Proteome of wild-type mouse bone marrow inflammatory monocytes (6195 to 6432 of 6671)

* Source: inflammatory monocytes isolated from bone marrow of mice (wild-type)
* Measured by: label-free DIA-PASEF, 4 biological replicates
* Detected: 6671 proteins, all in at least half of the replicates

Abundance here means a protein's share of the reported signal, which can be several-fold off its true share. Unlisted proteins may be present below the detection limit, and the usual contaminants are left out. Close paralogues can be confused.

Multiple ankyrin repeats single KH domain binding protein 3 (Maskbp3): 11 ppm; S-adenosylhomocysteine hydrolase-like protein 1 (Ahcyl1): 11 ppm; Squalene synthase (Fdft1): 11 ppm; Leucine-rich repeat-containing protein 1 (Lrrc1): 11 ppm; Pleckstrin homology domain-containing family G member 2 (Plekhg2): 11 ppm; Corepressor interacting with RBPJ 1 (Cir1): 11 ppm; Uncharacterized protein C19orf47 homolog (2310022A10Rik): 11 ppm; Glucosamine-6-phosphate deaminase 2 (Gnpda2): 11 ppm; FERM domain-containing protein 4A (Frmd4a): 11 ppm; Versican (Vcan): 11 ppm; DNA repair and recombination protein RAD54-like (Rad54l): 11 ppm; Stonin-2 (Ston2): 11 ppm; Metallo-beta-lactamase domain-containing protein 1 (Mblac1): 11 ppm; Ferredoxin-fold anticodon-binding domain-containing protein 1 homolog (Fdxacb1): 11 ppm; Synaptotagmin-like protein 4 (Sytl4): 11 ppm; Proteasome assembly chaperone 3 (Psmg3): 11 ppm; General transcription factor IIH subunit 4 (Gtf2h4): 11 ppm; Tetratricopeptide repeat protein 39C (Ttc39c): 11 ppm; Pregnancy zone protein (Pzp): 11 ppm; Transcription initiation factor TFIID subunit 6 (Taf6): 11 ppm; BLOC-2 complex member HPS3 (Hps3): 10 ppm; Cbp/p300-interacting transactivator 2 (Cited2): 10 ppm; Rho GTPase-activating protein 12 (Arhgap12): 10 ppm; PHD finger protein 23 (Phf23): 10 ppm; Ras-related protein Rab-7b (Rab7b): 10 ppm; Disintegrin and metalloproteinase domain-containing protein 19 (Adam19): 10 ppm, detected in 3 of 4; Oxaloacetate tautomerase FAHD1, mitochondrial (Fahd1): 10 ppm; Attractin (Atrn): 10 ppm; C-C motif chemokine 9 (Ccl9): 10 ppm; NADPH dependent diflavin oxidoreductase 1 (Ndor1): 10 ppm.
CD166 antigen (Alcam): 10 ppm; Ribonuclease H1 (Rnaseh1): 10 ppm; Protein KHNYN (Khnyn): 10 ppm; Ubiquitin-like protein ISG15 (Isg15): 10 ppm; Polymerase delta-interacting protein 2 (Poldip2): 10 ppm; Interferon-induced 35 kDa protein homolog (Ifi35): 10 ppm; E3 SUMO-protein ligase CBX4 (Cbx4): 10 ppm; m-AAA protease-interacting protein 1, mitochondrial (Maip1): 10 ppm; Trafficking protein particle complex subunit 10 (Trappc10): 10 ppm; Phosphorylase b kinase regulatory subunit alpha, skeletal muscle isoform (Phka1): 10 ppm, detected in 3 of 4; Glutaryl-CoA dehydrogenase, mitochondrial (Gcdh): 10 ppm; ZZ-type zinc finger-containing protein 3 (Zzz3): 10 ppm; Mitochondrial ribonuclease P catalytic subunit (Prorp): 10 ppm; Centrosomal protein of 162 kDa (Cep162): 10 ppm; DENN domain-containing protein 1B (Dennd1b): 10 ppm; Platelet glycoprotein Ib alpha chain (Gp1ba): 10 ppm; Centrosomal protein of 120 kDa (Cep120): 10 ppm; Cilia- and flagella-associated protein 20 (Cfap20): 10 ppm; Acyl-CoA:lysophosphatidylglycerol acyltransferase 1 (Lpgat1): 10 ppm; Adenine nucleotide translocase lysine N-methyltransferase (Antkmt): 10 ppm; Rho GTPase-activating protein 6 (Arhgap6): 10 ppm; C2 domain-containing protein 3 (C2cd3): 10 ppm; Granzyme A (Gzma): 10 ppm, detected in 3 of 4; Nuclear ubiquitous casein and cyclin-dependent kinase substrate 1 (Nucks1): 10 ppm; Ankyrin repeat domain-containing protein 39 (Ankrd39): 10 ppm; La ribonucleoprotein domain family, member 1B (Larp1b): 10 ppm, detected in 3 of 4; RWD domain-containing protein 2A (Rwdd2a): 10 ppm; DnaJ homolog subfamily C member 1 (Dnajc1): 10 ppm; Adhesion G protein-coupled receptor E4 (Adgre4): 10 ppm; Palmitoyltransferase ZDHHC9 (Zdhhc9): 10 ppm.
Zinc finger protein 715 (Zfp715): 10 ppm; MORF4 family-associated protein 1 (Mrfap1): 10 ppm; Chromosome transmission fidelity protein 8 homolog (Chtf8): 10 ppm; Intermembrane lipid transfer protein VPS13B (Vps13b): 10 ppm; Acyl-CoA-binding domain-containing protein 6 (Acbd6): 10 ppm; Folliculin (Flcn): 9.9 ppm; Zinc transporter ZIP10 (Slc39a10): 9.9 ppm; Shugoshin 2A (Sgo2a): 9.9 ppm; Acyl-coenzyme A thioesterase 2, mitochondrial (Acot2): 9.9 ppm; DNA excision repair protein ERCC-1 (Ercc1): 9.9 ppm; Insulin receptor substrate 2 (Irs2): 9.9 ppm; Peroxisomal coenzyme A diphosphatase NUDT7 (Nudt7): 9.9 ppm; Lysine-specific demethylase 4A (Kdm4a): 9.9 ppm; Plastin-3 (Pls3): 9.9 ppm; PR domain containing 2, with ZNF domain (Prdm2): 9.9 ppm; Transcription elongation factor SPT4-A (Supt4h1a/Supt4h1b): 9.8 ppm; Apolipoprotein E (Apoe): 9.8 ppm; Pleckstrin homology domain-containing family A member 2 (Plekha2): 9.8 ppm; Survival motor neuron protein (Smn1): 9.8 ppm; Methylcytosine dioxygenase TET3 (Tet3): 9.8 ppm; Nuclear receptor coactivator 1 (Ncoa1): 9.8 ppm; Monocyte differentiation antigen CD14 (Cd14): 9.8 ppm; Transmembrane protein 126A (Tmem126a): 9.8 ppm; Vezatin (Vezt): 9.8 ppm; U7 snRNA-associated Sm-like protein LSm10 (Lsm10): 9.8 ppm; E3 ubiquitin-protein ligase UBR3 (Ubr3): 9.8 ppm; SID1 transmembrane family, member 2 (Sidt2): 9.7 ppm; SRSF protein kinase 2 (Srpk2): 9.7 ppm; Tetratricopeptide repeat protein 7B (Ttc7b): 9.7 ppm; Uroporphyrinogen-III synthase (Uros): 9.7 ppm.
Glutathione peroxidase 7 (Gpx7): 9.7 ppm; N-lysine methyltransferase SETD6 (Setd6): 9.7 ppm; AN1-type zinc finger protein 2B (Zfand2b): 9.7 ppm; Phospholipid transfer protein C2CD2L (C2cd2l): 9.7 ppm; Tripartite motif-containing protein 3 (Trim3): 9.7 ppm; Protein NipSnap homolog 1 (Nipsnap1): 9.7 ppm; Kinesin-like protein (Kifc5b): 9.7 ppm; Rho GTPase-activating protein 18 (Arhgap18): 9.7 ppm; Glutathione S-transferase Mu 5 (Gstm5): 9.7 ppm; TATA box-binding protein-associated factor RNA polymerase I subunit B (Taf1b): 9.6 ppm; Large ribosomal subunit protein bL21m (Mrpl21): 9.6 ppm; E3 ubiquitin-protein ligase HACE1 (Hace1): 9.6 ppm; Phosphatidate phosphatase LPIN2 (Lpin2): 9.6 ppm; Zinc finger protein 219 (Znf219): 9.6 ppm; NF-kappa-B inhibitor alpha (Nfkbia): 9.6 ppm; BAR/IMD domain-containing adapter protein 2 (Baiap2): 9.6 ppm; Secretion-regulating guanine nucleotide exchange factor (Sergef): 9.6 ppm, detected in 3 of 4; RNA helicase (Dhx35): 9.6 ppm; DDB1- and CUL4-associated factor 1 (Dcaf1): 9.6 ppm; Succinate-semialdehyde dehydrogenase, mitochondrial (Aldh5a1): 9.5 ppm; Septin-1 (Septin1): 9.5 ppm, detected in 3 of 4; Arylsulfatase K (Arsk): 9.5 ppm; Trinucleotide repeat-containing gene 18 protein (Tnrc18): 9.5 ppm; DNA-directed RNA polymerase III subunit RPC8 (Polr3h): 9.5 ppm; Proline rich 14-like (Prr14l): 9.5 ppm, detected in 3 of 4; Mitochondrial import inner membrane translocase subunit Tim10 B (Timm10b): 9.5 ppm; SCL-interrupting locus protein homolog (Stil): 9.4 ppm; Protein hinderin (Kiaa1328): 9.4 ppm, detected in 3 of 4; Centlein (Cntln): 9.4 ppm; GON-4-like protein (Gon4l): 9.4 ppm.
Cytoplasmic polyadenylation element-binding protein 4 (Cpeb4): 9.4 ppm; General transcription and DNA repair factor IIH helicase/translocase subunit XPB (Ercc3): 9.3 ppm; DnaJ homolog subfamily A member 3, mitochondrial (Dnaja3): 9.3 ppm; Mitochondrial antiviral-signaling protein (Mavs): 9.3 ppm; E3 ubiquitin-protein ligase MSL2 (Msl2): 9.3 ppm; Protein arginine N-methyltransferase 6 (Prmt6): 9.3 ppm, detected in 3 of 4; Ataxin-7 (Atxn7): 9.3 ppm; Zinc finger protein 394 (Znf394): 9.2 ppm; Cell cycle progression protein 1 (Ccpg1): 9.2 ppm; Alpha/beta-tubulin-N-acetyltransferase 9 (Nat9): 9.2 ppm; Lysophosphatidylcholine acyltransferase 2 (Lpcat2): 9.2 ppm; Protein CUSTOS (Custos): 9.2 ppm; Polycomb group RING finger protein 6 (Pcgf6): 9.1 ppm; Glycoprotein 5 (platelet) (Gp5): 9.1 ppm; Zinc finger protein 433 (Zfp433): 9.1 ppm; Beta-1,3-galactosyltransferase 6 (B3galt6): 9.1 ppm; TatD DNase domain containing 2 (Tatdn2): 9.1 ppm; DENN domain-containing protein 10 (Dennd10): 9.1 ppm; Protein Jade-3 (Jade3): 9.1 ppm; SH2B adapter protein 1 (Sh2b1): 9.1 ppm; NEDD4-binding protein 2-like 2 (N4bp2l2): 9.1 ppm; GDP-Man:Man(3)GlcNAc(2)-PP-Dol alpha-1,2-mannosyltransferase (Alg11): 9 ppm; Syntaxin-16 (Stx16): 9 ppm; TBC1 domain family member 8 (Tbc1d8): 9 ppm; Golgi reassembly-stacking protein 1 (Gorasp1): 9 ppm; Guanine nucleotide-binding protein subunit gamma (Gm20503): 9 ppm; Complement factor H (Cfh): 9 ppm; Zinc finger protein 626 (Zfp626): 9 ppm; Zinc finger protein 84 (Zfp84): 9 ppm; Dimethylaniline monooxygenase [N-oxide-forming] 2 (Fmo2): 8.9 ppm.
Protein Mdm4 (Mdm4): 8.9 ppm; Ubiquitin-like domain-containing CTD phosphatase 1 (Ublcp1): 8.8 ppm; Protein-glutamine gamma-glutamyltransferase 2 (Tgm2): 8.8 ppm; Upstream-binding protein 1 (Ubp1): 8.8 ppm; E3 ubiquitin-protein ligase COP1 (Cop1): 8.8 ppm; Transmembrane protein 143 (Tmem143): 8.8 ppm, detected in 3 of 4; U6 snRNA-associated Sm-like protein LSm1 (Lsm1): 8.7 ppm; Glypican-1 (Gpc1): 8.7 ppm; tRNA methyltransferase 10 homolog C (Trmt10c): 8.7 ppm, detected in 2 of 4; Leukocyte receptor cluster member 1 homolog (Leng1): 8.7 ppm; Exocyst complex component 3-like protein 4 (Exoc3l4): 8.7 ppm, detected in 3 of 4; H/ACA ribonucleoprotein complex non-core subunit NAF1 (Naf1): 8.7 ppm; Neurotrophin receptor-interacting factor 1 (Nrif1): 8.7 ppm; FAST kinase domain-containing protein 2, mitochondrial (Fastkd2): 8.7 ppm; Mortality factor 4-like protein 2 (Morf4l2): 8.7 ppm; Mitogen-activated protein kinase kinase kinase 6 (Map3k6): 8.7 ppm; Kinesin-like protein KIF13A (Kif13a): 8.6 ppm; Fibroleukin (Fgl2): 8.6 ppm; Peroxisome assembly protein 26 (Pex26): 8.6 ppm, detected in 3 of 4; Nuclear prelamin A recognition factor (Narf): 8.6 ppm; ADP-ribosylation factor-like protein 11 (Arl11): 8.6 ppm; GTP-binding protein Rit1 (Rit1): 8.6 ppm; Very-long-chain (3R)-3-hydroxyacyl-CoA dehydratase 3 (Hacd3): 8.6 ppm; Two pore calcium channel protein 1 (Tpcn1): 8.6 ppm; Arf-GAP with Rho-GAP domain, ANK repeat and PH domain-containing protein 3 (Arap3): 8.6 ppm; Tetratricopeptide repeat domain 13 (Ttc13): 8.5 ppm; A-kinase anchor protein 8-like (Akap8l): 8.5 ppm; Vacuolar ATPase assembly protein VMA12 (Vma12): 8.5 ppm; Patatin-like phospholipase domain-containing protein 2 (Pnpla2): 8.5 ppm; General transcription factor IIH subunit 1 (Gtf2h1): 8.5 ppm.
Prolyl 3-hydroxylase 1 (P3h1): 8.5 ppm; Spermatogenesis-associated protein 6 (Spata6): 8.5 ppm; Death effector domain-containing protein (Dedd): 8.5 ppm; Ragulator complex protein LAMTOR2 (Lamtor2): 8.5 ppm; CCR4-NOT transcription complex subunit 7 (Cnot7): 8.5 ppm; SNARE-associated protein Snapin (Snapin): 8.4 ppm; Vasculin-like protein 1 (Gpbp1l1): 8.4 ppm; Solute carrier family 15 member 3 (Slc15a3): 8.4 ppm, detected in 3 of 4; UV-stimulated scaffold protein A (Uvssa): 8.4 ppm; Transmembrane protein 131 (Tmem131): 8.4 ppm; Glycosyltransferase 8 domain-containing protein 1 (Glt8d1): 8.4 ppm; Leucine zipper transcription factor-like protein 1 (Lztfl1): 8.4 ppm; 3-ketodihydrosphingosine reductase (Kdsr): 8.4 ppm; D-glucuronyl C5-epimerase (Glce): 8.4 ppm; Ras GTPase-activating protein 2 (Rasa2): 8.4 ppm; Signal transducing adapter molecule 2 (Stam2): 8.4 ppm; Zinc finger protein 120 (Zfp120): 8.3 ppm, detected in 3 of 4; Zinc finger protein 691 (Znf691): 8.3 ppm; Dystroglycan 1 (Dag1): 8.3 ppm; Tryptophan--tRNA ligase, mitochondrial (Wars2): 8.3 ppm; Centrosomal protein of 295 kDa (Cep295): 8.3 ppm; Protein transport protein Sec24A (Sec24a): 8.3 ppm; Vacuolar protein sorting 13D (Vps13d): 8.3 ppm; ER degradation-enhancing alpha-mannosidase-like protein 2 (Edem2): 8.2 ppm; SAGA-associated factor 29 (Sgf29): 8.2 ppm; F-box only protein 4 (Fbxo4): 8.2 ppm; Pseudouridylate synthase TRUB1 (Trub1): 8.2 ppm; Forkhead box protein K2 (Foxk2): 8.2 ppm; F-box/SPRY domain-containing protein 1 (Fbxo45): 8.2 ppm; Segment polarity protein dishevelled homolog DVL-3 (Dvl3): 8.1 ppm.
Alkaline phosphatase, tissue-nonspecific isozyme (Alpl): 8.1 ppm, detected in 3 of 4; Bis(5'-adenosyl)-triphosphatase enpp4 (Enpp4): 8.1 ppm; Cytoplasmic polyadenylation element-binding protein 2 (Cpeb2): 8.1 ppm; Fidgetin-like protein 1 (Fignl1): 8.1 ppm; HSPB1-associated protein 1 (Hspbap1): 8.1 ppm, detected in 3 of 4; NHL repeat-containing protein 3 (Nhlrc3): 8.1 ppm; Sorting nexin 25 (Snx25): 8.1 ppm; Prostacyclin synthase (Ptgis): 8.1 ppm, detected in 3 of 4; Protein SCAI (Scai): 8 ppm; Sialic acid-binding Ig-like lectin 12 (Siglec12): 8 ppm; Tyrosine-protein kinase ABL1 (Abl1): 8 ppm, detected in 3 of 4; BTB/POZ domain-containing protein 9 (Btbd9): 8 ppm; Proton-coupled zinc antiporter SLC30A9, mitochondrial (Slc30a9): 8 ppm; Centrosomal protein of 95 kDa (Cep95): 8 ppm; tRNA (cytidine(32)/guanosine(34)-2'-O)-methyltransferase (Ftsj1): 8 ppm, detected in 2 of 4; Bis(5'-adenosyl)-triphosphatase (Fhit): 8 ppm; Glutathione S-transferase 3, mitochondrial (Mgst3): 8 ppm; Proline and serine-rich protein 1 (Proser1): 8 ppm; Myomegalin (Pde4dip): 8 ppm; Ankyrin repeat domain-containing protein 27 (Ankrd27): 7.9 ppm; E3 ubiquitin-protein ligase RNF34 (Rnf34): 7.9 ppm; Myosin light chain 6B (Myl6b): 7.9 ppm; Little elongation complex subunit 2 (Ice2): 7.9 ppm; RING-box protein 2 (Rnf7): 7.9 ppm; Coiled-coil domain-containing protein 14 (Ccdc14): 7.8 ppm, detected in 3 of 4; Phagosome assembly factor 1 (Phaf1): 7.8 ppm; RE1-silencing transcription factor (Rest): 7.8 ppm; Zinc finger protein 444 (Zfp444): 7.8 ppm, detected in 3 of 4.